== POLR1D (DNA-directed RNA polymerases I and III subunit RPAC2), Bos taurus ==

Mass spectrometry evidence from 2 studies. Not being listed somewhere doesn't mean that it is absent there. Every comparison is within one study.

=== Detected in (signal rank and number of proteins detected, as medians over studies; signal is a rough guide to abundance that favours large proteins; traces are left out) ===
- testis: #2500 of 4400 (1 study)

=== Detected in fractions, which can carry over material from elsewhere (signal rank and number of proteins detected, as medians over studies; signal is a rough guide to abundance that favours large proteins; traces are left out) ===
- endometrium, decellularized extracellular matrix: #400 of 1900 (1 study)
- oviduct, decellularized extracellular matrix: #660 of 2500 (1 study)

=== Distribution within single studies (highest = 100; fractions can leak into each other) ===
- endometrium decellularized extracellular matrix 100, oviduct decellularized extracellular matrix 64, ovarian cortex decellularized extracellular matrix 64, ovarian medulla decellularized extracellular matrix 47